Dromyosuppressin (Ms) in Drosophila melanogaster

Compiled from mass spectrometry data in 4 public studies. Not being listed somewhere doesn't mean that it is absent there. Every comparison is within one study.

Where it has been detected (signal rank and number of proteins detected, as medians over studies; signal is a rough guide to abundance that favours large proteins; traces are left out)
head [no. 610 of 3800 (1 study)]
female reproductive tract [no. 960 of 1700 (1 study)]
male accessory gland [no. 1000 of 1500 (1 study)]
prepupa [no. 2700 of 6900 (1 study)]

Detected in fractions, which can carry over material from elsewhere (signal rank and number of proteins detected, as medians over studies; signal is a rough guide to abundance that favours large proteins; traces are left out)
brain, mitochondria [no. 570 of 2000 (1 study)]